Title: Saccharomyces cerevisiae NUP159, Nucleoporin NUP159

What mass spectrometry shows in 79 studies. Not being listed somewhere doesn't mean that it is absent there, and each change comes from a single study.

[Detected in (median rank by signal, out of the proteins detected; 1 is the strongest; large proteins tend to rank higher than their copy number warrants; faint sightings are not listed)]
* cultured cells	rank 1100 of 3300 (69 studies, middle half 850 to 1500)
* colonies	rank 1000 of 2500 (1 study)
* meiotic cells	rank 1200 of 2600 (1 study)

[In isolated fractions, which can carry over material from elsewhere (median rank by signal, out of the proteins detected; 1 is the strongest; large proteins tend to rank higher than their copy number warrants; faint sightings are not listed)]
* cultured cells, crude membranes	rank 310 of 3500 (1 study)
* cultured cells, 6,000 g pellet	rank 520 of 4000 (1 study)
* cultured cells, carbonate-washed membranes	rank 550 of 2900 (1 study)
* cultured cells, chromatin	rank 860 of 4300 (2 studies, 780 to 930)
* cultured cells, 3,000 g pellet	rank 860 of 3900 (1 study)
* cultured cells, mitochondria	rank 810 of 3000 (1 study)
* cultured cells, insoluble fraction	rank 840 of 3200 (1 study)
* cultured cells, soluble fraction	rank 790 of 2700 (1 study)
* cultured cells, 1,000 g pellet	rank 1100 of 3900 (1 study)

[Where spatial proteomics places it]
* nuclear envelope	yeast cells

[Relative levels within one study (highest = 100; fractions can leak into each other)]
* fractions of cultured cells: 6,000 g pellet 100, 3,000 g pellet 61, 1,000 g pellet 41, 12,000 g pellet 23, down to 24,000 g pellet 1

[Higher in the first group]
* Hsf1 depletion with Msn2/Msn4 deletion vs wild type, at 42 °C for 60 min, in Saccharomyces cerevisiae cells: 1.7x (n=3)

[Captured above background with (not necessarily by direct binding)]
* eGFP-Atg8 pull-down (Ede1 AIM mutant) vs untagged control, in anti-GFP pull-downs from rapamycin-treated Saccharomyces cerevisiae cells: quantified only in Atg8 with Ede1 AIM mutant (n=4)
* eGFP-Atg8 pull-down vs untagged control, in anti-GFP pull-downs from rapamycin-treated Saccharomyces cerevisiae cells: 6.2x (n=4)

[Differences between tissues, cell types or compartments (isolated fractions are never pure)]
* pellet vs supernatant fraction, unstressed, in high-speed sedimentation fractions of cross-linked lysate of Saccharomyces cerevisiae cells expressing Myc-tagged Tpk3: 2.6x higher (n=3)
* Elo3-isolated ER membranes vs whole cell lysate, in Saccharomyces cerevisiae cells expressing Elo3 bait grown in SCD complete medium: 1.3x higher (n=3)
* Rtn1-isolated ER membranes vs whole cell lysate, in Saccharomyces cerevisiae cells expressing Rtn1 bait grown in SCD complete medium: 1.3x higher (n=3)

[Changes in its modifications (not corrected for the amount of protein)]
* S1041 phosphorylation (P40477): starvation vs exponential growth, in Saccharomyces cerevisiae BY4741 cells: 5.1x lower (n=2)
* S1042 phosphorylation (P40477): starvation vs exponential growth, in Saccharomyces cerevisiae BY4741 cells: 5x lower (n=2)
* S1065 phosphorylation (P40477): nitrogen starvation vs exponential growth, wild type, in Saccharomyces cerevisiae wild-type cells grown in synthetic dextrose complete medium: 1.6x lower (n=6)
* S1065 and/or S1068 phosphorylation (P40477): starvation vs exponential growth, in Saccharomyces cerevisiae BY4741 cells: quantified only in Exponential (n=2)
* S1420 phosphorylation (P40477): starvation vs exponential growth, in Saccharomyces cerevisiae BY4741 cells: 2.6x higher (n=2)
* S402 phosphorylation (P40477): 8 days of starvation vs exponential growth, both untreated, in Saccharomyces cerevisiae cells grown in SD medium: quantified only in day 8 untreated (n=3)
* S404 phosphorylation (P40477): heat shock vs exponential growth, both untreated, in Saccharomyces cerevisiae cells grown in SD medium: 1.7x lower (n=3)
* S404 phosphorylation (P40477): starvation vs exponential growth, in Saccharomyces cerevisiae BY4741 cells: 1.6x higher (n=2)
* S441 phosphorylation (P40477): nitrogen starvation vs exponential growth, wild type, in Saccharomyces cerevisiae wild-type cells grown in synthetic dextrose complete medium: 2.1x lower (n=6)
* S533 phosphorylation (P40477): rapamycin for 1 h vs untreated, in npr1 deletion cells, in Saccharomyces cerevisiae cells grown in synthetic dextrose complete medium: 1.9x lower (n=3)
* S674 phosphorylation (P40477): rapamycin for 1 h vs untreated, in npr1 deletion cells, in Saccharomyces cerevisiae cells grown in synthetic dextrose complete medium: 1.7x lower (n=3)
* S674 phosphorylation (P40477): nitrogen starvation vs exponential growth, wild type, in Saccharomyces cerevisiae wild-type cells grown in synthetic dextrose complete medium: 1.6x lower (n=6)
* S710 phosphorylation (P40477): rapamycin for 1 h vs untreated, in npr1 deletion cells, in Saccharomyces cerevisiae cells grown in synthetic dextrose complete medium: 3.8x lower (n=3)
* S710 phosphorylation (P40477): nitrogen starvation vs exponential growth, wild type, in Saccharomyces cerevisiae wild-type cells grown in synthetic dextrose complete medium: 3.8x lower (n=6)
* S721 phosphorylation (P40477): rapamycin for 1 h vs untreated, in npr1 deletion cells, in Saccharomyces cerevisiae cells grown in synthetic dextrose complete medium: 2.3x lower (n=3)
* S721 phosphorylation (P40477): nitrogen starvation vs exponential growth, wild type, in Saccharomyces cerevisiae wild-type cells grown in synthetic dextrose complete medium: 1.8x lower (n=6)
* S724 phosphorylation (P40477): nitrogen starvation vs exponential growth, wild type, in Saccharomyces cerevisiae wild-type cells grown in synthetic dextrose complete medium: 1.6x lower (n=6)
* S735 phosphorylation (P40477): rim15 deletion vs wild type, both treated with rapamycin for 1 h, in Saccharomyces cerevisiae cells grown in synthetic dextrose complete medium: 2.5x lower (n=3)
* S735 phosphorylation (P40477): 8 days of starvation vs exponential growth, both untreated, in Saccharomyces cerevisiae cells grown in SD medium: quantified only in exponential untreated (n=3)
* S735 phosphorylation (P40477): nitrogen starvation vs exponential growth, wild type, in Saccharomyces cerevisiae wild-type cells grown in synthetic dextrose complete medium: 2.1x lower (n=6)
* S735 phosphorylation (P40477): starvation vs exponential growth, in Saccharomyces cerevisiae BY4741 cells: 1.9x lower (n=2)
* S761 phosphorylation (P40477): rapamycin for 1 h vs untreated, in npr1 deletion cells, in Saccharomyces cerevisiae cells grown in synthetic dextrose complete medium: 1.6x higher (n=3)
* S761 phosphorylation (P40477): nitrogen starvation vs exponential growth, wild type, in Saccharomyces cerevisiae wild-type cells grown in synthetic dextrose complete medium: 1.6x higher (n=6)
* S783 phosphorylation (P40477): starvation vs exponential growth, in Saccharomyces cerevisiae BY4741 cells: quantified only in Exponential (n=2)
* S805 phosphorylation (P40477): 8 days of starvation vs exponential growth, both untreated, in Saccharomyces cerevisiae cells grown in SD medium: 14x lower (n=3)
* S805 phosphorylation (P40477): starvation vs exponential growth, in Saccharomyces cerevisiae BY4741 cells: 11x lower (n=2)
* S819 phosphorylation (P40477): rapamycin for 1 h vs untreated, in npr1 deletion cells, in Saccharomyces cerevisiae cells grown in synthetic dextrose complete medium: 1.7x lower (n=3)
* S819 phosphorylation (P40477): 8 days of starvation vs exponential growth, both untreated, in Saccharomyces cerevisiae cells grown in SD medium: 25x lower (n=3)
* S819 phosphorylation (P40477): nitrogen starvation vs exponential growth, wild type, in Saccharomyces cerevisiae wild-type cells grown in synthetic dextrose complete medium: 1.5x lower (n=6)
* S819 phosphorylation (P40477): starvation vs exponential growth, in Saccharomyces cerevisiae BY4741 cells: 26x lower (n=2)
* S874 phosphorylation (P40477): rapamycin for 1 h vs untreated, in npr1 deletion cells, in Saccharomyces cerevisiae cells grown in synthetic dextrose complete medium: 4.3x lower (n=3)
* S940 phosphorylation (P40477): 8 days of starvation vs exponential growth, both untreated, in Saccharomyces cerevisiae cells grown in SD medium: 3.9x lower (n=3)
* T827 phosphorylation (P40477): nitrogen starvation vs exponential growth, wild type, in Saccharomyces cerevisiae wild-type cells grown in synthetic dextrose complete medium: 2.8x lower (n=6)
* T955 phosphorylation (P40477): nitrogen starvation vs exponential growth, wild type, in Saccharomyces cerevisiae wild-type cells grown in synthetic dextrose complete medium: 1.9x lower (n=6)
* T956 phosphorylation (P40477): nitrogen starvation vs exponential growth, wild type, in Saccharomyces cerevisiae wild-type cells grown in synthetic dextrose complete medium: 1.9x lower (n=6)